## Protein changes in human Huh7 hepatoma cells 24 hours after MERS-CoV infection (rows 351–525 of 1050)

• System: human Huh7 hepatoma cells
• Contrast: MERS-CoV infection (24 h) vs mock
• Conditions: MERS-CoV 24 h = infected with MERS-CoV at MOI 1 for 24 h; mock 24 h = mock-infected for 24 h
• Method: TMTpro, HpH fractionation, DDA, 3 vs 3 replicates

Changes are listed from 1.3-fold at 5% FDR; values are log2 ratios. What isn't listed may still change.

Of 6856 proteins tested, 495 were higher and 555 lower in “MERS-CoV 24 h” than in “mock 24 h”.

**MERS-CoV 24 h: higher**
Zinc finger protein 574 (ZNF574) [Q6ZN55]: +0.5, 3/3 agree; Transformer-2 protein homolog alpha (TRA2A) [Q13595]: +0.5, 3/3 agree; Cytochrome c oxidase subunit 5B, mitochondrial (COX5B) [P10606]: +0.5, 3/3 agree; Ceramide synthase 5 (CERS5) [Q8N5B7]: +0.5, 3/3 agree; Phosphatidate cytidylyltransferase 1 (CDS1) [Q92903]: +0.5, 3/3 agree; Mitochondrial import receptor subunit TOM20 homolog (TOMM20) [Q15388]: +0.5, 3/3 agree; Cyclin-D1-binding protein 1 (CCNDBP1) [O95273]: +0.5, 3/3 agree; WD repeat-containing protein 74 (WDR74) [Q6RFH5]: +0.5, 3/3 agree; DnaJ homolog subfamily C member 11 (DNAJC11) [Q9NVH1]: +0.5, 3/3 agree; Zinc finger CCHC domain-containing protein 3 (ZCCHC3) [Q9NUD5]: +0.5, 3/3 agree; Large ribosomal subunit protein uL5 (RPL11) [P62913]: +0.5, 3/3 agree; Single-stranded DNA-binding protein 3 (SSBP3) [Q9BWW4]: +0.5, 3/3 agree; ER membrane protein complex subunit 2 (EMC2) [Q15006]: +0.5, 3/3 agree; Peroxisomal multifunctional enzyme type 2 (HSD17B4) [P51659]: +0.5, 3/3 agree; Small ribosomal subunit protein eS19 (RPS19) [P39019]: +0.5, 3/3 agree; Optic atrophy 3 protein (OPA3) [Q9H6K4]: +0.5, 3/3 agree; Copine-3 (CPNE3) [O75131]: +0.5, 3/3 agree; Stromal cell-derived factor 2-like protein 1 (SDF2L1) [Q9HCN8]: +0.5, 3/3 agree; Probable U3 small nucleolar RNA-associated protein 11 (UTP11) [Q9Y3A2]: +0.5, 3/3 agree; FAS-associated factor 2 (FAF2) [Q96CS3]: +0.5, 3/3 agree; ATP synthase peripheral stalk subunit d, mitochondrial (ATP5PD) [O75947]: +0.5, 3/3 agree; Nucleoporin SEH1 (SEH1L) [Q96EE3]: +0.5, 3/3 agree; WD repeat-containing protein 46 (WDR46) [O15213]: +0.5, 3/3 agree; Protein FAM8A1 (FAM8A1) [Q9UBU6]: +0.5, 3/3 agree; Ceramide synthase 6 (CERS6) [Q6ZMG9]: +0.5, 3/3 agree; Sodium-dependent glucose transporter 1 (MFSD4B) [Q5TF39]: +0.5, 3/3 agree.
Mitochondrial import receptor subunit TOM40 homolog (TOMM40) [O96008]: +0.5, 3/3 agree; Large ribosomal subunit protein eL8 (RPL7A) [P62424]: +0.5, 3/3 agree; Large ribosomal subunit protein uL22 (RPL17) [P18621]: +0.5, 3/3 agree; Serine/threonine-protein phosphatase 6 regulatory ankyrin repeat subunit B (ANKRD44) [Q8N8A2]: +0.5, 3/3 agree; Protein S100-A6 (S100A6) [P06703]: +0.5, 3/3 agree; BAG family molecular chaperone regulator 2 (BAG2) [O95816]: +0.5, 3/3 agree; NADPH--cytochrome P450 reductase (POR) [P16435]: +0.5, 3/3 agree; ATP-binding cassette sub-family D member 1 (ABCD1) [P33897]: +0.5, 3/3 agree; Charged multivesicular body protein 4b (CHMP4B) [Q9H444]: +0.5, 3/3 agree; ATP synthase peripheral stalk subunit b, mitochondrial (ATP5PB) [P24539]: +0.5, 3/3 agree; Inosine-5'-monophosphate dehydrogenase 2 (IMPDH2) [P12268]: +0.5, 3/3 agree; Plasminogen receptor (KT) (PLGRKT) [Q9HBL7]: +0.5, 3/3 agree; Large ribosomal subunit protein mL49 (MRPL49) [Q13405]: +0.5, 3/3 agree; Membrane-associated progesterone receptor component 1 (PGRMC1) [O00264]: +0.5, 3/3 agree; NADH dehydrogenase [ubiquinone] 1 alpha subcomplex subunit 7 (NDUFA7) [O95182]: +0.5, 3/3 agree; Stomatin-like protein 2, mitochondrial (STOML2) [Q9UJZ1]: +0.5, 3/3 agree; Mitochondrial import receptor subunit TOM70 (TOMM70) [O94826]: +0.5, 3/3 agree; Selenoprotein K (SELENOK) [Q9Y6D0]: +0.5, 3/3 agree; Serine/threonine-protein kinase A-Raf (ARAF) [P10398]: +0.5, 3/3 agree; Large ribosomal subunit protein uL18m (MRPL18) [Q9H0U6]: +0.5, 3/3 agree; Sideroflexin-2 (SFXN2) [Q96NB2]: +0.5, 3/3 agree; Dolichol-phosphate mannosyltransferase subunit 3 (DPM3) [Q9P2X0]: +0.5, 3/3 agree; ETS domain-containing transcription factor ERF (ERF) [P50548]: +0.5, 3/3 agree; Metaxin-1 (MTX1) [Q13505]: +0.5, 3/3 agree; Large ribosomal subunit protein uL11 (RPL12) [P30050]: +0.5, 3/3 agree; Large ribosomal subunit protein uL24 (RPL26) [P61254]: +0.5, 3/3 agree.
Serine/threonine-protein phosphatase 2B catalytic subunit gamma isoform (PPP3CC) [P48454]: +0.5, 3/3 agree; Pescadillo homolog (PES1) [O00541]: +0.5, 3/3 agree; NAD(P) transhydrogenase, mitochondrial (NNT) [Q13423]: +0.5, 3/3 agree; Sideroflexin-1 (SFXN1) [Q9H9B4]: +0.5, 3/3 agree; Lipase maturation factor 1 (LMF1) [Q96S06]: +0.5, 3/3 agree; Probable phospholipid-transporting ATPase IIB (ATP9B) [O43861]: +0.5, 3/3 agree; Mitochondrial adenyl nucleotide antiporter SLC25A24 (SLC25A24) [Q6NUK1]: +0.5, 3/3 agree; Formylglycine-generating enzyme (SUMF1) [Q8NBK3]: +0.5, 3/3 agree; Succinate dehydrogenase [ubiquinone] iron-sulfur subunit, mitochondrial (SDHB) [P21912]: +0.5, 3/3 agree; Protein NipSnap homolog 1 (NIPSNAP1) [Q9BPW8]: +0.5, 3/3 agree; Proteasomal ATPase-associated factor 1 (PAAF1) [Q9BRP4]: +0.5, 3/3 agree; Guanine nucleotide exchange factor MSS4 (RABIF) [P47224]: +0.5, 3/3 agree; Mitochondrial import inner membrane translocase subunit TIM14 (DNAJC19) [Q96DA6]: +0.5, 3/3 agree; Melanotransferrin (MELTF) [P08582]: +0.5, 3/3 agree; Neuroguidin (NGDN) [Q8NEJ9]: +0.5, 3/3 agree; NAD-dependent malic enzyme, mitochondrial (ME2) [P23368]: +0.5, 3/3 agree; Lipoamide acyltransferase component of branched-chain alpha-keto acid dehydrogenase complex, mitochondrial (DBT) [P11182]: +0.5, 3/3 agree; Cytosolic iron-sulfur assembly component 2B (CIAO2B) [Q9Y3D0]: +0.5, 3/3 agree; Galactosylgalactosylxylosylprotein 3-beta-glucuronosyltransferase 3 (B3GAT3) [O94766]: +0.5, 3/3 agree; Breast cancer metastasis-suppressor 1-like protein (BRMS1L) [Q5PSV4]: +0.5, 3/3 agree; Ribosome biogenesis regulatory protein homolog (RRS1) [Q15050]: +0.5, 3/3 agree; P2X purinoceptor 4 (P2RX4) [Q99571]: +0.5, 3/3 agree; U3 small nucleolar ribonucleoprotein protein MPP10 (MPHOSPH10) [O00566]: +0.5, 3/3 agree; Transmembrane protein 245 (TMEM245) [Q9H330]: +0.5, 3/3 agree; Small ribosomal subunit protein mS26 (MRPS26) [Q9BYN8]: +0.5, 3/3 agree; Cytochrome b-c1 complex subunit 6, mitochondrial (UQCRH) [P07919]: +0.5, 3/3 agree.
Zinc finger protein 672 (ZNF672) [Q499Z4]: +0.5, 3/3 agree; Cytochrome c oxidase subunit 2 (MT-CO2) [P00403]: +0.5, 3/3 agree; Small ribosomal subunit protein uS17 (RPS11) [P62280]: +0.5, 3/3 agree; Poly(A) RNA polymerase GLD2 (TENT2) [Q6PIY7]: +0.5, 3/3 agree; DnaJ homolog subfamily B member 11 (DNAJB11) [Q9UBS4]: +0.5, 3/3 agree; Transmembrane emp24 domain-containing protein 4 (TMED4) [Q7Z7H5]: +0.5, 3/3 agree; Mitochondrial glutamate carrier 2 (SLC25A18) [Q9H1K4]: +0.5, 3/3 agree; Mitochondrial glutamate carrier 1 (SLC25A22) [Q9H936]: +0.5, 3/3 agree; Probable cysteine--tRNA ligase, mitochondrial (CARS2) [Q9HA77]: +0.5, 3/3 agree.

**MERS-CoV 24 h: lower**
Desmoglein-2 (DSG2) [Q14126]: -0.6, 3/3 agree; DCN1-like protein 4 (DCUN1D4) [Q92564]: -0.6, 3/3 agree; Serine/threonine-protein kinase PRP4 homolog (PRP4K) [Q13523]: -0.6, 3/3 agree; Acidic leucine-rich nuclear phosphoprotein 32 family member A (ANP32A) [P39687]: -0.6, 3/3 agree; Next to BRCA1 gene 1 protein (NBR1) [Q14596]: -0.6, 3/3 agree; F-actin-capping protein subunit beta (CAPZB) [P47756]: -0.6, 3/3 agree; DNA fragmentation factor subunit alpha (DFFA) [O00273]: -0.6, 3/3 agree; Protein SET (SET) [Q01105]: -0.6, 3/3 agree; Spondin-2 (SPON2) [Q9BUD6]: -0.6, 3/3 agree; Protein Niban 2 (NIBAN2) [Q96TA1]: -0.6, 3/3 agree; Helicase-like transcription factor (HLTF) [Q14527]: -0.6, 3/3 agree; Ubiquitin-conjugating enzyme E2 G1 (UBE2G1) [P62253]: -0.6, 3/3 agree; Receptor-type tyrosine-protein phosphatase kappa (PTPRK) [Q15262]: -0.6, 3/3 agree.
Origin recognition complex subunit 6 (ORC6) [Q9Y5N6]: -0.6, 3/3 agree; Syndecan-4 (SDC4) [P31431]: -0.6, 3/3 agree; Mitochondrial antiviral-signaling protein (MAVS) [Q7Z434]: -0.6, 3/3 agree; Annexin A13 (ANXA13) [P27216]: -0.6, 3/3 agree; Endonuclease G, mitochondrial (ENDOG) [Q14249]: -0.6, 3/3 agree; Apoptosis inhibitor 5 (API5) [Q9BZZ5]: -0.6, 3/3 agree; Small ubiquitin-related modifier 3 (SUMO3) [P55854]: -0.6, 3/3 agree; N-acetyllactosaminide beta-1,6-N-acetylglucosaminyl-transferase (GCNT2) [Q8N0V5]: -0.6, 3/3 agree; Heme-binding protein 1 (HEBP1) [Q9NRV9]: -0.6, 3/3 agree; TBC1 domain family member 23 (TBC1D23) [Q9NUY8]: -0.6, 3/3 agree; Diablo IAP-binding mitochondrial protein (DIABLO) [Q9NR28]: -0.6, 3/3 agree; Phosphoglycerate kinase 1 (PGK1) [P00558]: -0.6, 3/3 agree; Tyrosyl-DNA phosphodiesterase 2 (TDP2) [O95551]: -0.6, 3/3 agree.
Leucine-rich repeat transmembrane protein FLRT3 (FLRT3) [Q9NZU0]: -0.6, 3/3 agree; Tax1-binding protein 1 (TAX1BP1) [Q86VP1]: -0.6, 3/3 agree; 14-3-3 protein beta/alpha (YWHAB) [P31946]: -0.6, 3/3 agree; Obscurin-like protein 1 (OBSL1) [O75147]: -0.6, 3/3 agree; Zinc finger HIT domain-containing protein 1 (ZNHIT1) [O43257]: -0.6, 3/3 agree; AP-2 complex subunit mu (AP2M1) [Q96CW1]: -0.6, 3/3 agree; Cadherin-2 (CDH2) [P19022]: -0.6, 3/3 agree; Adenylate kinase 2, mitochondrial (AK2) [P54819]: -0.6, 3/3 agree; M-phase-specific PLK1-interacting protein (MPLKIP) [Q8TAP9]: -0.6, 3/3 agree; Histone chaperone ASF1B (ASF1B) [Q9NVP2]: -0.6, 3/3 agree; STEAP family member 1B (STEAP1B) [Q6NZ63]: -0.6, 3/3 agree; Phenylalanine-4-hydroxylase (PAH) [P00439]: -0.6, 3/3 agree; Protocadherin beta-13 (PCDHB13) [Q9Y5F0]: -0.6, 3/3 agree.
Protein phosphatase methylesterase 1 (PPME1) [Q9Y570]: -0.6, 3/3 agree; Aldehyde dehydrogenase 1A1 (ALDH1A1) [P00352]: -0.6, 3/3 agree; Sodium-coupled neutral amino acid transporter 3 (SLC38A3) [Q99624]: -0.6, 3/3 agree; Putative nucleoside diphosphate kinase (NME2P1) [O60361]: -0.6, 3/3 agree; Proprotein convertase subtilisin/kexin type 6 (PCSK6) [P29122]: -0.6, 3/3 agree; Twinfilin-1 (TWF1) [Q12792]: -0.6, 3/3 agree; Transforming acidic coiled-coil-containing protein 1 (TACC1) [O75410]: -0.6, 3/3 agree; Pumilio homolog 2 (PUM2) [Q8TB72]: -0.6, 3/3 agree; Complement C1r subcomponent-like protein (C1RL) [Q9NZP8]: -0.6, 3/3 agree; Fibroblast growth factor receptor 4 (FGFR4) [P22455]: -0.6, 3/3 agree; Cathepsin Z (CTSZ) [Q9UBR2]: -0.6, 3/3 agree; Merlin (NF2) [P35240]: -0.6, 3/3 agree; L-lactate dehydrogenase A chain (LDHA) [P00338]: -0.6, 3/3 agree.
Myelin protein zero-like protein 2 (MPZL2) [O60487]: -0.6, 3/3 agree; Transmembrane protein 45B (TMEM45B) [Q96B21]: -0.6, 3/3 agree; Ubiquitin thioesterase OTUB1 (OTUB1) [Q96FW1]: -0.5, 3/3 agree; cAMP-responsive element modulator (CREM) [Q03060]: -0.5, 3/3 agree; Glypican-3 (GPC3) [P51654]: -0.5, 3/3 agree; Aminoacylase-1 (ACY1) [Q03154]: -0.5, 3/3 agree; UBX domain-containing protein 7 (UBXN7) [O94888]: -0.5, 3/3 agree; SUMO-activating enzyme subunit 1 (SAE1) [Q9UBE0]: -0.5, 3/3 agree; Acyl-CoA 6-desaturase (FADS2) [O95864]: -0.5, 3/3 agree; Protein NDRG1 (NDRG1) [Q92597]: -0.5, 3/3 agree; Serine/threonine-protein kinase Chk1 (CHEK1) [O14757]: -0.5, 3/3 agree; Fatty acid-binding protein, liver (FABP1) [P07148]: -0.5, 3/3 agree; Glutathione S-transferase P (GSTP1) [P09211]: -0.5, 3/3 agree.
Arginine/serine-rich coiled-coil protein 2 (RSRC2) [Q7L4I2]: -0.5, 3/3 agree; Pseudouridine-5'-phosphatase (PUDP) [Q08623]: -0.5, 3/3 agree; Caspase-6 (CASP6) [P55212]: -0.5, 3/3 agree; RAD51-associated protein 1 (RAD51AP1) [Q96B01]: -0.5, 3/3 agree; BTB/POZ domain-containing protein KCTD3 (KCTD3) [Q9Y597]: -0.5, 3/3 agree; CDC42 small effector protein 2 (CDC42SE2) [Q9NRR3]: -0.5, 3/3 agree; CD166 antigen (ALCAM) [Q13740]: -0.5, 3/3 agree; Sulfite oxidase, mitochondrial (SUOX) [P51687]: -0.5, 3/3 agree; TATA-binding protein-associated factor 2N (TAF15) [Q92804]: -0.5, 3/3 agree; Ladinin-1 (LAD1) [O00515]: -0.5, 3/3 agree; Protein max (MAX) [P61244]: -0.5, 3/3 agree; Src substrate cortactin (CTTN) [Q14247]: -0.5, 3/3 agree; Proteasome activator complex subunit 1 (PSME1) [Q06323]: -0.5, 3/3 agree.
IgG receptor FcRn large subunit p51 (FCGRT) [P55899]: -0.5, 3/3 agree; M-phase inducer phosphatase 3 (CDC25C) [P30307]: -0.5, 3/3 agree; Phosphoprotein associated with glycosphingolipid-enriched microdomains 1 (PAG1) [Q9NWQ8]: -0.5, 3/3 agree; Cyclic AMP-responsive element-binding protein 1 (CREB1) [P16220]: -0.5, 3/3 agree; GTPase KRas (KRAS) [P01116]: -0.5, 3/3 agree; Nucleoside diphosphate kinase A (NME1) [P15531]: -0.5, 3/3 agree; Tetratricopeptide repeat protein 38 (TTC38) [Q5R3I4]: -0.5, 3/3 agree; Carboxyl-terminal PDZ ligand of neuronal nitric oxide synthase protein (NOS1AP) [O75052]: -0.5, 3/3 agree; Fermitin family homolog 2 (FERMT2) [Q96AC1]: -0.5, 3/3 agree; Receptor tyrosine-protein kinase erbB-2 (ERBB2) [P04626]: -0.5, 3/3 agree.